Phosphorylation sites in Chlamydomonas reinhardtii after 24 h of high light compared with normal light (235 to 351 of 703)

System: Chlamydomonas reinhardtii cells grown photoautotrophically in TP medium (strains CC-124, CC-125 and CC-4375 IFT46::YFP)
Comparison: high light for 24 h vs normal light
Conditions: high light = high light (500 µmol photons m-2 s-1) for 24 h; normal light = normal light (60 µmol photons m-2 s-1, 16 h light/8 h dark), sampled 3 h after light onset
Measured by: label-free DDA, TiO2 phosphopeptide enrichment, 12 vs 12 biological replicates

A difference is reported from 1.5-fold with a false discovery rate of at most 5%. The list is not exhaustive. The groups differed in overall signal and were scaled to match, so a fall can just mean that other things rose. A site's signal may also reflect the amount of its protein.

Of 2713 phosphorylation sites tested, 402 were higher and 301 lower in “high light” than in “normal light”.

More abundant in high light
gene,residue,protein,fold_change,consistent_replicates
CHLRE_12g556250v5,S76,"Septin-like protein___(1 of 1) K16944 - septin 7 (SEPT7, CDC3)",3.7-fold,12/12
FAP148,S1168,Cation Channel Domain Flagellar Associated Protein 148___(1 of 1) PTHR22847//PTHR22847:SF493 - WD40 REPEAT PROTEIN // SUBFAMILY NOT NAMED,3.7-fold,12/12
RPS7,S164,"Cytosolic 80S ribosomal protein S7___(1 of 1) K02993 - small subunit ribosomal protein S7e (RP-S7e, RPS7)",3.7-fold,10/10
CHLRE_12g522000v5,S247,//unknown protein//,3.6-fold,12/12
ROC93,S223,"Rythm Of Chloroplast 93___(1 of 3) K06236 - collagen, type I/II/III/V/XI/XXIV/XXVII, alpha (COL1AS)",3.6-fold,8/8
RCA2,S66,"Similar to RuBisCO activase___(1 of 2) KOG0651 - 26S proteasome regulatory complex, ATPase RPT4",3.6-fold,11/11
PUF2,S47,Puf protein___(1 of 1) PTHR12537//PTHR12537:SF12 - RNA BINDING PROTEIN PUMILIO-RELATED // MATERNAL PROTEIN PUMILIO,3.5-fold,4/5
CHLRE_09g409850v5,T165,//unknown protein//,3.5-fold,11/11
CHLRE_11g468356v5,S693,"(1 of 1) K09291 - nucleoprotein TPR (TPR, MLP1, MLP2)",3.5-fold,7/7
UBC21,T1091,E2 Ubiquitin conjugating enzyme___(1 of 1) PF00179//PF10408 - Ubiquitin-conjugating enzyme (UQ_con) // Ubiquitin elongating factor core (Ufd2P_core),3.5-fold,8/8
CHLRE_05g247000v5,S452,(1 of 1) PF00439//PF00628//PF02791 - Bromodomain (Bromodomain) // PHD-finger (PHD) // DDT domain (DDT),3.5-fold,9/9
PIK1,S1027,Phosphatidylinositol 4-kinase___(1 of 1) PTHR10048//PTHR10048:SF15 - PHOSPHATIDYLINOSITOL KINASE // PHOSPHATIDYLINOSITOL 4-KINASE ALPHA-LIKE PROTEIN P2-RELATED,3.4-fold,10/11
PPP16,S938,Phosphoprotein phosphatase 2C-related___(1 of 14) KOG0698 - Serine/threonine protein phosphatase,3.4-fold,12/12
CHLRE_01g030150v5,S208,(1 of 1) PTHR13489:SF0 - MINI-CHROMOSOME MAINTENANCE COMPLEX-BINDING PROTEIN,3.4-fold,12/12
CHLRE_01g024300v5,S278,"(1 of 1) K11866 - STAM-binding protein (STAMBP, AMSH)",3.4-fold,7/7
SSA17,S1413,"cilia-sensing, structure and/or assembly___(1 of 1) K16462 - centrosomal protein CEP164 (CEP164)",3.4-fold,10/11
MOT6,T410,EF-hand domain-containing protein,3.4-fold,11/11
PSL3,S396,Signal peptide peptidase-like protein___(1 of 1) PTHR12174//PTHR12174:SF42 - SIGNAL PEPTIDE PEPTIDASE // SUBFAMILY NOT NAMED,3.4-fold,11/12
CHLRE_11g477950v5,S959,(1 of 4) PTHR16222//PTHR16222:SF17 - ADP-RIBOSYLGLYCOHYDROLASE // SUBFAMILY NOT NAMED,3.4-fold,12/12
CHLRE_09g410200v5,S759,//unknown protein//,3.4-fold,12/12
ERM4,S383,ERD4-related membrane protein___(1 of 12) PTHR13018//PTHR13018:SF5 - PROBABLE MEMBRANE PROTEIN DUF221-RELATED // PHOSPHATE METABOLISM PROTEIN 7,3.4-fold,11/11
CHLRE_04g221050v5,S362,(1 of 3) PTHR12136 - STEROIDOGENIC ACUTE REGULATORY PROTEIN STAR,3.3-fold,12/12
XRN1,T1296,"5' to 3' exoribonuclease___(1 of 1) K12618 - 5'-3' exoribonuclease 1 (XRN1, SEP1, KEM1)",3.3-fold,8/8
CHLRE_02g117950v5,S529,//unknown protein//,3.3-fold,7/7
CHLRE_07g321550v5,T96,bZIP transcription factor___(1 of 9) PF00170 - bZIP transcription factor (bZIP_1),3.3-fold,6/6
CHLRE_10g443650v5,S208,"(1 of 1) K15627 - tether containing UBX domain for GLUT4 (ASPSCR1, ASPL)",3.3-fold,7/7
RIB72,T70,Protofilament ribbon protein of flagellar microtubules___(1 of 2) PTHR12086:SF9 - EF-HAND DOMAIN-CONTAINING PROTEIN 1,3.3-fold,6/6
CHLRE_12g535350v5,S191,//unknown protein//,3.3-fold,8/9
GME,S373,"GDP-D-mannose 3',5'-epimerase___(1 of 1) 5.1.3.18 - GDP-mannose 3,5-epimerase",3.3-fold,12/12
CHLRE_05g236050v5,S1672,//unknown protein//,3.3-fold,12/12
CNK1,S436,NimA-related protein kinase___(1 of 2) PTHR24361//PTHR24361:SF410 - MITOGEN-ACTIVATED KINASE KINASE KINASE // SUBFAMILY NOT NAMED,3.2-fold,12/12
CHLRE_12g530000v5,T394,(1 of 1) PTHR24055//PTHR24055:SF52 - MITOGEN-ACTIVATED PROTEIN KINASE // SERINE/THREONINE-PROTEIN KINASE ICK,3.2-fold,10/10
CHLRE_11g467541v5,S424,"(1 of 3) PTHR13780//PTHR13780:SF49 - AMP-ACTIVATED PROTEIN KINASE, GAMMA REGULATORY SUBUNIT // SUBFAMILY NOT NAMED",3.2-fold,12/12
CHLRE_07g336750v5,S634,//unknown protein//,3.2-fold,12/12
MOT6,S32,EF-hand domain-containing protein,3.2-fold,12/12
CHLRE_03g164900v5,S897,(1 of 1) PTHR24361//PTHR24361:SF159 - MITOGEN-ACTIVATED KINASE KINASE KINASE // SERINE/THREONINE-PROTEIN KINASE OSR1,3.2-fold,12/12
CHLRE_09g397142v5,T1690,Transient receptor potential ion channel protein___(1 of 6) PTHR10117 - TRANSIENT RECEPTOR POTENTIAL CHANNEL,3.2-fold,11/11
EFP1,T173,Organellar elongation factor P___(1 of 1) K02356 - elongation factor P (efp),3.2-fold,8/9
CHLRE_04g212300v5,S270,Phosphoprotein phosphatase 2C-related___(1 of 1) PTHR13832:SF224 - PROTEIN PHOSPHATASE 2C 70,3.2-fold,12/12
CHLRE_03g184200v5,S903,//unknown protein//,3.2-fold,9/9
CHLRE_09g400812v5,S462,(1 of 2) PF12325 - TATA element modulatory factor 1 TATA binding (TMF_TATA_bd),3.1-fold,11/11
CHLRE_16g683650v5,S398,(1 of 268) PTHR23257 - SERINE-THREONINE PROTEIN KINASE,3.1-fold,11/11
NRX2,S25,Nucleoredoxin___(1 of 3) K17609 - nucleoredoxin,3.1-fold,11/12
CHLRE_04g224600v5,S73,(1 of 10) PF00010 - Helix-loop-helix DNA-binding domain (HLH),3.1-fold,8/8
CHLRE_16g668150v5,S401,//unknown protein//,3.1-fold,12/12
FAP288,S193,EF Hand Containing Flagellar Associated Protein 288___(1 of 3) PF13202//PF13499 - EF hand (EF-hand_5) // EF-hand domain pair (EF-hand_7),3.1-fold,6/6
REF1,S264,"RNA Export Factor___(1 of 1) K12881 - THO complex subunit 4 (THOC4, ALY)",3.1-fold,5/5
CHLH1,S63,"Magnesium chelatase subunit H___(1 of 1) PTHR23304//PTHR23304:SF115 - SPOT2-RELATED // MAGNESIUM-CHELATASE SUBUNIT CHLH, CHLOROPLASTIC",3.1-fold,10/10
CHLRE_10g418500v5,S740,//unknown protein//,3.1-fold,10/10
TIC110,S877,110 kDa translocon at the inner membrane of chloroplasts___(1 of 1) PF16940 - Chloroplast envelope transporter (Tic110),3.1-fold,11/11
CHLRE_06g278221v5,S7,Uncharacterized protein,3.1-fold,11/12
CHLRE_17g718550v5,S597,//unknown protein//,3-fold,7/7
DAK1,S262,Dihydroxyacetone kinase___(1 of 1) 4.6.1.15 - FAD-AMP lyase (cyclizing) / FMN cyclase,3-fold,12/12
CHLRE_17g707650v5,T18,(1 of 4) PTHR24343//PTHR24343:SF167 - SERINE/THREONINE KINASE // SUBFAMILY NOT NAMED,3-fold,8/8
CHLRE_11g481900v5,T181,(1 of 1) K15559 - regulator of Ty1 transposition protein 103 (RTT103),3-fold,12/12
CHLRE_06g286600v5,S133,(1 of 1) PF13898 - Domain of unknown function (DUF4205) (DUF4205),3-fold,10/11
LHCSR1,T161,Stress-related chlorophyll a/b binding protein 1___(1 of 3) PTHR21649//PTHR21649:SF15 - CHLOROPHYLL A/B BINDING PROTEIN // SUBFAMILY NOT NAMED,3-fold,10/11
CHLRE_12g532450v5,S506,(1 of 3) 1.1.1.22 - UDP-glucose 6-dehydrogenase,3-fold,12/12
CHLRE_12g486400v5,S37,"(1 of 1) PTHR22957:SF26 - PROTEIN TBC-3, ISOFORM B",3-fold,12/12

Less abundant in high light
gene_name,site,accession,name,fold_change,consistent_replicates
SCLP50,S189,CHLRE_01g011300v5,Serine carboxypeptidase___(1 of 3) K09645 - vitellogenic carboxypeptidase-like protein,2.7-fold,12/12
CHLRE_07g345350v5,S325,CHLRE_07g345350v5,Myb-like transcription factor___(1 of 1) PTHR10641:SF483 - TRANSCRIPTION FACTOR MYB44,2.7-fold,11/11
FAP48,S1192,CHLRE_16g665450v5,"Ryanodine-inositol 1,4,5-triphosphate receptor Ca2+ channel___(1 of 1) K04958 - inositol 1,4,5-triphosphate receptor type 1 (ITPR1)",2.7-fold,9/10
LHCB5,S63,Cre16.g673650.t1.1,,2.6-fold,12/12
PETE,S117,P18068,"Plastocyanin, chloroplastic",2.6-fold,11/12
COP3,T344,CHLRE_14g611300v5,Chlamoypsin 3___(1 of 8) PF01036 - Bacteriorhodopsin-like protein (Bac_rhodopsin),2.6-fold,3/3
CHLRE_06g270050v5,S694,CHLRE_06g270050v5,(1 of 546) 2.7.11.1 - Non-specific serine/threonine protein kinase / Threonine-specific protein kinase,2.6-fold,3/3
ERM10,S1241,CHLRE_17g738150v5,ERD4-related membrane protein___(1 of 12) PTHR13018//PTHR13018:SF5 - PROBABLE MEMBRANE PROTEIN DUF221-RELATED // PHOSPHATE METABOLISM PROTEIN 7,2.6-fold,6/6
ycf4,T2,O20030,Photosystem I assembly protein Ycf4,2.6-fold,10/10
FAP327,S1021,CHLRE_01g040600v5,Flagellar Associated Protein 327___(1 of 3) PTHR18937//PTHR18937:SF254 - STRUCTURAL MAINTENANCE OF CHROMOSOMES SMC FAMILY MEMBER // SUBFAMILY NOT NAMED,2.6-fold,8/8
CHLRE_12g532100v5,T328,CHLRE_12g532100v5,//unknown protein//,2.6-fold,12/12
PSBO,S143,P12853,Photosystem II Oxygen Evolution Enhancer protein 1___(1 of 1) K02716 - photosystem II oxygen-evolving enhancer protein 1 (psbO),2.6-fold,11/11
CHLRE_16g690991v5,S19,CHLRE_16g690991v5,weak Similarity to Elongation factor 1,2.6-fold,2/2
CHLRE_12g514600v5,S317,CHLRE_12g514600v5,Uncharacterized protein,2.6-fold,12/12
TOC75,S339,CHLRE_03g175200v5,,2.6-fold,12/12
CHLRE_05g234645v5,S1152,CHLRE_05g234645v5,(1 of 2) PTHR10110//PTHR10110:SF86 - SODIUM/HYDROGEN EXCHANGER // SODIUM/HYDROGEN EXCHANGER 7-RELATED,2.6-fold,9/9
CHLRE_06g302800v5,T304,CHLRE_06g302800v5,Serine/threonine protein kinase___(1 of 4) K08867 - WNK lysine deficient protein kinase,2.6-fold,9/9
FAP104,S212,CHLRE_05g245701v5,Flagellar Associated Protein 104,2.5-fold,6/6
AGO2,S1023,CHLRE_04g214250v5,Argonaute-like protein___(1 of 3) PTHR22891 - EUKARYOTIC TRANSLATION INITIATION FACTOR 2C,2.5-fold,6/7
CAX6,S543,CHLRE_11g479600v5,"Ca2+/Na+ exchanger___(1 of 1) K05849 - solute carrier family 8 (sodium/calcium exchanger) (SLC8A, NCX)",2.5-fold,9/9
FBP1,S356,CHLRE_07g338451v5,"Fructose-1,6-bisphosphatase___(1 of 1) PTHR30447//PTHR30447:SF0 - FRUCTOSE-1,6-BISPHOSPHATASE CLASS 2 // FRUCTOSE-1,6-BISPHOSPHATASE 1 CLASS 2-RELATED",2.5-fold,12/12
CHLRE_07g316900v5,S533,CHLRE_07g316900v5,//unknown protein//,2.5-fold,5/6
CHLRE_24g755747v5,S160,CHLRE_24g755747v5,//unknown protein//,2.5-fold,5/5
NSS4,S546,CHLRE_17g721450v5,Sodium:solute symporter___(1 of 1) PTHR11819//PTHR11819:SF166 - SODIUM/SOLUTE SYMPORTER // SUBFAMILY NOT NAMED,2.5-fold,12/12
CHLRE_12g484150v5,S659,CHLRE_12g484150v5,"(1 of 1) K15501 - serine/threonine-protein phosphatase 6 regulatory subunit 3 (PPP6R3, SAPS3)",2.5-fold,12/12
CHLRE_10g429601v5,S787,CHLRE_10g429601v5,(1 of 2) PTHR10060//PTHR10060:SF22 - TATD FAMILY DEOXYRIBONUCLEASE // CELL DEATH-RELATED NUCLEASE 2,2.5-fold,6/7
CHLRE_03g158150v5,S860,CHLRE_03g158150v5,(1 of 1) K12842 - U2-associated protein SR140 (SR140),2.5-fold,7/7
CHLRE_02g086600v5,S418,CHLRE_02g086600v5,(1 of 8) PF12680 - SnoaL-like domain (SnoaL_2),2.5-fold,11/12
FAP183,S1614,CHLRE_16g652400v5,EF-hand domain Flagellar Associated Protein 183___(1 of 14) PF13202 - EF hand (EF-hand_5),2.5-fold,8/8
CHLRE_01g004400v5,S126,CHLRE_01g004400v5,Expressed protein of unknown function,2.5-fold,12/12
CHLRE_11g479350v5,S105,CHLRE_11g479350v5,(1 of 4) PTHR31563:SF1 - ION CHANNEL POLLUX-RELATED,2.5-fold,8/8
CHLRE_10g438700v5,S341,CHLRE_10g438700v5,"(1 of 1) K14556 - U3 small nucleolar RNA-associated protein 12 (DIP2, UTP12, WDR3)",2.5-fold,10/10
CHLRE_01g011400v5,S968,CHLRE_01g011400v5,//unknown protein//,2.4-fold,4/4
PRPL15,S38,CHLRE_14g612450v5,"Chloroplast ribosomal protein L15___(1 of 1) PTHR12934//PTHR12934:SF11 - 50S RIBOSOMAL PROTEIN L15 // 50S RIBOSOMAL PROTEIN L15, CHLOROPLASTIC",2.4-fold,12/12
CHLRE_10g457650v5,S50,CHLRE_10g457650v5,//unknown protein//,2.4-fold,12/12
HEL58,S999,CHLRE_12g540200v5,"DEAD/DEAH box helicase___(1 of 5) K12823 - ATP-dependent RNA helicase DDX5/DBP2 (DDX5, DBP2)",2.4-fold,12/12
CPL8,S366,CHLRE_12g520200v5,Conserved in the Plant Lineage___(1 of 1) PTHR13343//PTHR13343:SF16 - CREG1 PROTEIN // SUBFAMILY NOT NAMED,2.4-fold,11/11
CHLRE_04g220000v5,T2501,CHLRE_04g220000v5,(1 of 268) PTHR23257 - SERINE-THREONINE PROTEIN KINASE,2.4-fold,11/11
PYK4,S1931,CHLRE_03g144847v5,Pyruvate kinase___(1 of 2) PTHR11817//PTHR11817:SF3 - PYRUVATE KINASE // PYRUVATE KINASE,2.4-fold,10/10
TPIC1,S128,Cre01.g029300.t1.2,Triose phosphate isomerase___(1 of 1) 5.3.1.1 - Triose-phosphate isomerase / Triosephosphate mutase,2.4-fold,11/11
CHLRE_02g081250v5,S444,CHLRE_02g081250v5,//unknown protein//,2.4-fold,12/12
CARB1,S508,CHLRE_08g359350v5,"Biotin carboxylase___(1 of 1) K01961 - acetyl-CoA carboxylase, biotin carboxylase subunit (accC)",2.4-fold,10/11
CHLRE_16g672750v5,S308,CHLRE_16g672750v5,(1 of 2) K14944 - RNA-binding protein Nova (NOVA),2.3-fold,11/11
CHLRE_16g678808v5,S167,CHLRE_16g678808v5,(1 of 3) KOG0272 - U4/U6 small nuclear ribonucleoprotein Prp4 (contains WD40 repeats),2.3-fold,5/6
CHLRE_07g326150v5,S679,CHLRE_07g326150v5,//unknown protein//,2.3-fold,8/8
FAP185,S1462,CHLRE_03g156700v5,Flagellar Associated Protein 185___(1 of 1) KOG1840 - Kinesin light chain,2.3-fold,6/6
CHLRE_10g429750v5,S1559,CHLRE_10g429750v5,(1 of 11) PF13426 - PAS domain (PAS_9),2.3-fold,5/5
STD1,S182,CHLRE_07g337300v5,Dual-Specificity Tyrosine-Regulated Protein Kinase involved in starch degradation___(1 of 2) PTHR24058:SF23 - SERINE/THREONINE KINASE-RELATED,2.3-fold,12/12
RPS15,S69,CHLRE_08g360900v5,"Cytosolic 80S ribosomal protein S15___(1 of 1) K02958 - small subunit ribosomal protein S15e (RP-S15e, RPS15)",2.3-fold,12/12
CHLRE_11g477000v5,S484,CHLRE_11g477000v5,(1 of 20) PTHR24343 - SERINE/THREONINE KINASE,2.3-fold,8/8
CHLRE_02g085950v5,S2,CHLRE_02g085950v5,(1 of 1) PTHR33415//PTHR33415:SF3 - FAMILY NOT NAMED // EMB514,2.3-fold,10/11
LHCBM4,T238,CHLRE_06g285250v5,Light-harvesting Chlorophyll a/b binding protein of LHCII___(1 of 6) K08912 - light-harvesting complex II chlorophyll a/b binding protein 1 (LHCB1),2.3-fold,6/7
LF1,S383,CHLRE_02g108950v5,Long Flagella protein 1,2.3-fold,10/12
PUS2,S554,CHLRE_13g591501v5,RNA pseudouridine synthase___(1 of 4) K06173 - tRNA pseudouridine38-40 synthase,2.3-fold,11/11
CHLRE_06g300850v5,S982,CHLRE_06g300850v5,(1 of 2) PTHR22715:SF0 - TRANSFORMING GROWTH FACTOR BETA REGULATOR 1,2.3-fold,7/8
NHP2,S15,CHLRE_16g690500v5,"Nucleolar protein, Small subunit of H/ACA snoRNPs___(1 of 1) PTHR23105//PTHR23105:SF61 - RIBOSOMAL PROTEIN L7AE FAMILY MEMBER // SUBFAMILY NOT NAMED",2.3-fold,11/11
DHC8,S88,CHLRE_16g685450v5,"Axonemal Dynein Heavy Chain 8___(1 of 4) PTHR10676:SF242 - DYNEIN HEAVY CHAIN 3, AXONEMAL",2.3-fold,12/12
HDZ1,S1183,CHLRE_03g174500v5,Homeobox domain-containing protein,2.3-fold,11/12